# Rattus norvegicus Nucleoredoxin (Nxn)

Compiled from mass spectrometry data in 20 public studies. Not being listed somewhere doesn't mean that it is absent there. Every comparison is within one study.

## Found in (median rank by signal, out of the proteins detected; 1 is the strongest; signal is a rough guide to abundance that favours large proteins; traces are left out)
trigeminal ganglion; no. 14 of 4800 (1 study)
lung; no. 2800 of 7600 (2 studies, 2800 to 2900)
skeletal muscle; no. 1900 of 3400 (1 study)
heart primordium; no. 3000 of 7200 (1 study)
oligodendrocyte precursor cells; no. 2100 of 3400 (1 study)
submandibular gland; no. 2500 of 4700 (1 study)
primitive heart tube; no. 3100 of 7100 (1 study)
spermatids; no. 2400 of 4200 (1 study)
RCS cells; no. 2300 of 3400 (1 study)
spermatocytes; no. 2800 of 4300 (1 study)
bone marrow mesenchymal stromal cells; no. 3700 of 7300 (1 study)
neurointermediate lobe of pituitary; no. 3800 of 7400 (2 studies, 3600 to 4000)
Sertoli cells; no. 3000 of 4400 (1 study)
spinal cord; no. 3800 of 6700 (2 studies, 2800 to 4800)
INS-1E cells; no. 4700 of 10000 (1 study)
cultured neuronal cells; no. 4100 of 6300 (1 study)
hippocampus; no. 5600 of 8500 (2 studies, 5200 to 5900)

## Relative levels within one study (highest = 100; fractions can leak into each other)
testis 100, skeletal muscle 40, lung 24, kidney 10
tumor cell spheroids 100, microvascular fragment spheroids 30, angiotumoroids 29
fractions of INS-1E cells: cytoplasm 100, whole 30, membranes 4

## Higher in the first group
NHE6 knockout vs wild type, in hippocampus of 8.5-month-old male rats: 1.3-fold (n=7)
1 day of differentiation vs undifferentiated myoblasts, in membrane-enriched fraction of rat L6 myoblast cell line differentiated into myotubes: 1.4-fold (n=3)
7-day myotubes vs undifferentiated myoblasts, in membrane-enriched fraction of rat L6 myoblast cell line differentiated into myotubes: 1.5-fold (n=3)
Tbx18 transduction vs GFP transduction, in neonatal rat ventricular myocytes in culture: 1.3-fold (n=5)

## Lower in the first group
angiotumoroid (tumor cells plus microvascular fragments) vs tumor cell spheroid, in angiotumoroids of primary rat breast tumor cells co-cultured with adipose-derived microvascular fragments in low-attachment culture vs spheroids of primary rat breast tumor cells grown in low-attachment culture: 2.9-fold (n=4)
Torin1 vs untreated, wild type, in rat RCS chondrosarcoma cells: 1.5-fold (n=4)

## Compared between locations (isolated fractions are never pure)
cytoplasm vs total lysate, in Rattus norvegicus INS-1E cells: 2.3-fold higher (n=3)
membrane fraction vs total lysate, in Rattus norvegicus INS-1E cells: 8.6-fold lower (n=3)
leg muscle vs kidney, in Rattus norvegicus: 4.4-fold higher (n=4)
testis vs kidney, in Rattus norvegicus: 10-fold higher (n=4)